**Rhodotorula toruloides RHTO_07844 – D-arabinitol dehydrogenase**

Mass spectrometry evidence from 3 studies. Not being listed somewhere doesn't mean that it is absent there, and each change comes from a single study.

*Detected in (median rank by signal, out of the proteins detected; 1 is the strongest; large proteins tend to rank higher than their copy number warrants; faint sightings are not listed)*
- cultured cells [rank 920 of 2800 (3 studies, 100 to 1300)]

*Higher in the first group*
- Rhodotorula toruloides CBS 14 cells grown in batch bioreactor cultures under nitrogen limitation | xylose vs glucose as sole carbon source | 17× (n=3)
- Rhodotorula toruloides cells grown on xylose in batch bioreactors | adapted strain with 20 mmol/L H2O2 (171 h) vs parental strain without H2O2 (168 h), both in late stationary phase | 1.6× (n=3)
- Rhodotorula toruloides CCT 7815 cells grown in batch bioreactors in chemically defined mineral medium | xylose vs glucose as carbon source, exponential phase | 36× (n=2)

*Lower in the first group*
- Rhodotorula toruloides cells grown on xylose in batch bioreactors | 120 h stationary phase vs 48 h exponential phase | 4.5× (n=3)
- Rhodotorula toruloides cells grown on xylose in batch bioreactors | 168 h late stationary phase vs 48 h exponential phase | 6.5× (n=3)